## Intracellular metabolites in human BT-474 breast cancer cells after 5 mM dimethylmalonate for 24 h

BT-474 cells, a HER2-positive human breast cancer line, were exposed for 24 h to dimethylmalonate and compared with vehicle-treated cells. Dimethylmalonate is a cell-permeable ester that releases malonate, a competitive inhibitor of succinate dehydrogenase in the citric acid cycle and respiratory chain.

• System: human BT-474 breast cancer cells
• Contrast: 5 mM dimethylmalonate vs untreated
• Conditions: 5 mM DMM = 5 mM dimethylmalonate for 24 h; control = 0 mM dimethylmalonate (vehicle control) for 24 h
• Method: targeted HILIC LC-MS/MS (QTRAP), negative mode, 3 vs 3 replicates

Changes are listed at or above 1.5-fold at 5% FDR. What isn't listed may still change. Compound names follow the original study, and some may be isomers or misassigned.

Of 74 compounds tested, 1 was higher and 3 lower in “5 mM DMM” than in “control”.

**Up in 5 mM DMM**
• Malonic acid  58x, 3/3 agree, q=0.003

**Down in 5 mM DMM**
• Pyruvic acid  2.1x, 3/3 agree, q=0.0002
• Lactic acid  1.8x, 3/3 agree, q=0.003
• Biotin  1.6x, 3/3 agree, q=0.009

Intracellular malonate increases by more than fifty-fold. Pyruvate, lactate and biotin are modestly lower.